Title: Interferon-alpha response of the proteome in human A549 cells expressing V5-tagged eGFP

A549 lung adenocarcinoma cells carrying doxycycline-induced V5-tagged eGFP as a control construct were treated with 500 U/mL interferon alpha for 16 hours or left untreated. Type I interferon signals through JAK–STAT to induce hundreds of interferon-stimulated genes that restrict viruses.

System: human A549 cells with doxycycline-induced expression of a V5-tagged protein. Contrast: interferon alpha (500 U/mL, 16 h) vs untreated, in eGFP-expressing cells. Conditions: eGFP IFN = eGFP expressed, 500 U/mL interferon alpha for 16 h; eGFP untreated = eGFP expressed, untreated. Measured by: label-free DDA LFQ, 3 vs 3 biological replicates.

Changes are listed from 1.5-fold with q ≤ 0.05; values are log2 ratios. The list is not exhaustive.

Of 3776 proteins tested, 75 were higher and 34 lower in “eGFP IFN” than in “eGFP untreated”.

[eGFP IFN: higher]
• SAMHD1 (Deoxynucleoside triphosphate triphosphohydrolase SAMHD1): +3.2, 3/3 agree, q=0.0002
• IFI35 (Interferon-induced 35 kDa protein): +2.9, 3/3 agree, q=0.0006
• PML (Protein PML): +2.7, 3/3 agree, q=0.0008
• PSMB8 (Proteasome subunit beta type-8): +2.4, 3/3 agree, q=0.006
• OAS3 (2'-5'-oligoadenylate synthase 3): +2.1, 3/3 agree, q=0.0002
• STAT1 (Signal transducer and activator of transcription 1-alpha/beta): +2.0, 3/3 agree, q=0.0002
• RNF213 (E3 ubiquitin-protein ligase RNF213): +1.9, 3/3 agree, q=0.0002
• TAP2 (Antigen peptide transporter 2): +1.9, 3/3 agree, q=0.0005
• PRKD2 (Serine/threonine-protein kinase D2): +1.9, 3/3 agree, q=0.03
• YWHAG (14-3-3 protein gamma): +1.8, 3/3 agree, q=0.02
• TAP1 (Antigen peptide transporter 1): +1.8, 3/3 agree, q=0.0008
• B2M (Beta-2-microglobulin): +1.7, 3/3 agree, q=0.0006
• IFIT5 (Interferon-induced protein with tetratricopeptide repeats 5): +1.7, 3/3 agree, q=0.004
• CMTR1 (Cap-specific mRNA (nucleoside-2'-O-)-methyltransferase 1): +1.6, 3/3 agree, q=0.03
• TAPBP (Tapasin): +1.6, 3/3 agree, q=0.003
• OGFR (Opioid growth factor receptor): +1.6, 3/3 agree, q=0.003
• APOL2 (Apolipoprotein L2): +1.5, 3/3 agree, q=0.0005
• GSTP1 (Glutathione S-transferase P): +1.4, 3/3 agree, q=0.004
• CASP7 (Caspase-7): +1.4, 2/2 agree, q=0.03
• EIF2AK2 (Interferon-induced, double-stranded RNA-activated protein kinase): +1.4, 3/3 agree, q=0.0005
• HLA-A (HLA class I histocompatibility antigen, A alpha chain): +1.3, 3/3 agree, q=0.002
• LAP3 (Cytosol aminopeptidase): +1.3, 3/3 agree, q=0.0005
• CAPNS1 (Calpain small subunit 1): +1.3, 3/3 agree, q=0.03
• CNP (2',3'-cyclic-nucleotide 3'-phosphodiesterase): +1.2, 3/3 agree, q=0.05
• PSME3 (Proteasome activator complex subunit 3): +1.2, 3/3 agree, q=0.003
• CRYAB (Alpha-crystallin B chain): +1.1, 3/3 agree, q=0.006
• NAMPT (Nicotinamide phosphoribosyltransferase): +1.1, 3/3 agree, q=0.002
• NT5C3A (Cytosolic 5'-nucleotidase 3A): +1.1, 3/3 agree, q=0.004
• ERAP1 (Endoplasmic reticulum aminopeptidase 1): +1.0, 3/3 agree, q=0.05
• FAM136A (Protein FAM136A): +1.0, 3/3 agree, q=0.02
• SEC61A1 (Protein transport protein Sec61 subunit alpha isoform 1): +1.0, 3/3 agree, q=0.002
• PSME1 (Proteasome activator complex subunit 1): +0.9, 3/3 agree, q=0.004
• TXNRD1 (Thioredoxin reductase 1, cytoplasmic): +0.9, 3/3 agree, q=0.05
• MOV10 (Helicase MOV-10): +0.9, 3/3 agree, q=0.02
• PLEKHA6 (Pleckstrin homology domain-containing family A member 6): +0.8, 2/2 agree, q=0.05
• GSTK1 (Glutathione S-transferase kappa 1): +0.8, 3/3 agree, q=0.004
• EIF3K (Eukaryotic translation initiation factor 3 subunit K): +0.8, 3/3 agree, q=0.03
• PDRG1 (p53 and DNA damage-regulated protein 1): +0.8, 3/3 agree, q=0.02
• NTPCR (Cancer-related nucleoside-triphosphatase): +0.8, 3/3 agree, q=0.02
• ZC3H4 (Zinc finger CCCH domain-containing protein 4): +0.8, 3/3 agree, q=0.02
• PNPT1 (Polyribonucleotide nucleotidyltransferase 1, mitochondrial): +0.8, 3/3 agree, q=0.02
• PTMS (Parathymosin): +0.8, 3/3 agree, q=0.01
• TIMM10 (Mitochondrial import inner membrane translocase subunit Tim10): +0.7, 3/3 agree, q=0.03
• RIDA (2-iminobutanoate/2-iminopropanoate deaminase): +0.7, 3/3 agree, q=0.02
• CALD1 (Caldesmon): +0.7, 3/3 agree, q=0.006
• ADAR (Double-stranded RNA-specific adenosine deaminase): +0.7, 3/3 agree, q=0.01
• MTA1 (Metastasis-associated protein MTA1): +0.7, 3/3 agree, q=0.03
• SRXN1 (Sulfiredoxin-1): +0.6, 3/3 agree, q=0.01
• CYP2S1 (Cytochrome P450 2S1): +0.6, 3/3 agree, q=0.05
• ATP5F1D (ATP synthase F(1) complex subunit delta, mitochondrial): +0.6, 3/3 agree, q=0.05
• RANGAP1 (Ran GTPase-activating protein 1): +0.6, 3/3 agree, q=0.05
• CDH1 (Cadherin-1): +0.6, 3/3 agree, q=0.03

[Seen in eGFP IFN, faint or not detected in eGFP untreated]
• ISG15 (Ubiquitin-like protein ISG15): 3/3 replicates
• TLN2 (Talin-2): 3/3 replicates
• MX1 (Interferon-induced GTP-binding protein Mx1): 3/3 replicates
• IFITM3 (Interferon-induced transmembrane protein 3): 3/3 replicates
• IFIT1 (Antiviral innate immune response effector IFIT1): 3/3 replicates
• IFIT3 (Interferon-induced protein with tetratricopeptide repeats 3): 3/3 replicates
• UBE2L6 (Ubiquitin/ISG15-conjugating enzyme E2 L6): 3/3 replicates
• PLSCR1 (Phospholipid scramblase 1): 3/3 replicates
• HLA-B (HLA class I histocompatibility antigen, B alpha chain): 3/3 replicates
• OXLD1 (Oxidoreductase-like domain-containing protein 1): 3/3 replicates
• KDSR (3-ketodihydrosphingosine reductase): 3/3 replicates
• SP110 (Sp110 nuclear body protein): 3/3 replicates
• IFIT2 (Interferon-induced protein with tetratricopeptide repeats 2): 3/3 replicates
• BST2 (Bone marrow stromal antigen 2): 3/3 replicates
• PARP9 (Protein mono-ADP-ribosyltransferase PARP9): 3/3 replicates
• ISG20 (Interferon-stimulated gene 20 kDa protein): 3/3 replicates
• JAG1 (Protein jagged-1): 3/3 replicates
• RIGI (Antiviral innate immune response receptor RIG-I): 3/3 replicates
• HDGFL3 (Hepatoma-derived growth factor-related protein 3): 3/3 replicates
• CWC15 (Spliceosome-associated protein CWC15 homolog): 3/3 replicates
• SHFL (Shiftless antiviral inhibitor of ribosomal frameshifting protein): 3/3 replicates
• OAS2 (2'-5'-oligoadenylate synthase 2): 3/3 replicates
• STAT2 (Signal transducer and activator of transcription 2): 3/3 replicates

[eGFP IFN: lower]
• TXN2 (Thioredoxin, mitochondrial): -1.6, 2/2 agree, q=0.004
• IQGAP3 (Ras GTPase-activating-like protein IQGAP3): -1.6, 3/3 agree, q=0.02
• EHD1 (EH domain-containing protein 1): -1.5, 3/3 agree, q=0.02
• PDHA1 (Pyruvate dehydrogenase E1 component subunit alpha, somatic form, mitochondrial): -1.4, 3/3 agree, q=0.0005
• GART (Trifunctional purine biosynthetic protein adenosine-3): -1.3, 3/3 agree, q=0.0008
• ATP5ME (ATP synthase F(0) complex subunit e, mitochondrial): -1.3, 3/3 agree, q=0.02
• TMX4 (Thioredoxin-related transmembrane protein 4): -1.3, 3/3 agree, q=0.0008
• SNRPD3 (Small nuclear ribonucleoprotein Sm D3): -1.2, 3/3 agree, q=0.01
• GNAS (Guanine nucleotide-binding protein G(s) subunit alpha isoforms short): -1.2, 3/3 agree, q=0.002
• SYNM (Synemin): -1.2, 3/3 agree, q=0.02
• NOP53 (Ribosome biogenesis protein NOP53): -1.2, 3/3 agree, q=0.04
• NIFK (MKI67 FHA domain-interacting nucleolar phosphoprotein): -1.1, 3/3 agree, q=0.006
• CSNK1A1 (Casein kinase I isoform alpha): -1.1, 3/3 agree, q=0.05
• SLC25A5 (ADP/ATP translocase 2): -1.1, 3/3 agree, q=0.0009
• LMAN2L (VIP36-like protein): -1.0, 3/3 agree, q=0.05
• RCC1 (Regulator of chromosome condensation): -1.0, 3/3 agree, q=0.03
• CAV1 (Caveolin-1): -1.0, 3/3 agree, q=0.01
• PRORP (Mitochondrial ribonuclease P catalytic subunit): -1.0, 3/3 agree, q=0.02
• TUBA1C (Tubulin alpha-1C chain): -0.9, 3/3 agree, q=0.02
• CSDE1 (Cold shock domain-containing protein E1): -0.9, 3/3 agree, q=0.02
• YME1L1 (ATP-dependent zinc metalloprotease YME1L1): -0.9, 3/3 agree, q=0.03
• FANCI (Fanconi anemia group I protein): -0.9, 3/3 agree, q=0.03
• ATP6V0D1 (V-type proton ATPase subunit d 1): -0.9, 3/3 agree, q=0.04
• MGST3 (Glutathione S-transferase 3, mitochondrial): -0.9, 3/3 agree, q=0.05
• UPF1 (Regulator of nonsense transcripts 1): -0.8, 3/3 agree, q=0.03
• KPNA4 (Importin subunit alpha-3): -0.8, 3/3 agree, q=0.04
• CAPRIN1 (Caprin-1): -0.7, 3/3 agree, q=0.03
• CSNK2B (Casein kinase II subunit beta): -0.7, 3/3 agree, q=0.02
• TBL1XR1 (F-box-like/WD repeat-containing protein TBL1XR1): -0.7, 3/3 agree, q=0.02
• PSMA4 (Proteasome subunit alpha type-4): -0.7, 3/3 agree, q=0.02
• VDAC1 (Non-selective voltage-gated ion channel VDAC1): -0.7, 3/3 agree, q=0.02
• SLC25A22 (Mitochondrial glutamate carrier 1): -0.7, 3/3 agree, q=0.02
• EIF3H (Eukaryotic translation initiation factor 3 subunit H): -0.6, 3/3 agree, q=0.02
• SCFD1 (Sec1 family domain-containing protein 1): -0.6, 3/3 agree, q=0.04

The increases are dominated by canonical interferon-stimulated proteins: SAMHD1, IFI35, PML, OAS3, STAT1 and EIF2AK2. MX1, ISG15, IFIT1, IFIT3 and IFITM3 are detected only after treatment. The antigen-presentation machinery also rises together, including the immunoproteasome subunit PSMB8, TAP1, TAP2, tapasin, ERAP1, B2M and HLA-A.